Title: CELE_D1054.3 – SGS domain-containing protein, Caenorhabditis elegans

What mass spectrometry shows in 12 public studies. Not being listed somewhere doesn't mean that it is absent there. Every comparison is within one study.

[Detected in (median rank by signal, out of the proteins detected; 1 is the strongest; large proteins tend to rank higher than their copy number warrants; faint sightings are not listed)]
whole organism; #1900 of 4500 (5 studies, 1500 to 2100)
whole body; #2200 of 5200 (2 studies, 2200 to 2300)
whole animal; #2300 of 5000 (3 studies, 1400 to 3100)
young adult; #2700 of 5400 (1 study)

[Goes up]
whole adult C. elegans worms; day 5 vs day 1 of adulthood, wild type: 2.1-fold (n=4)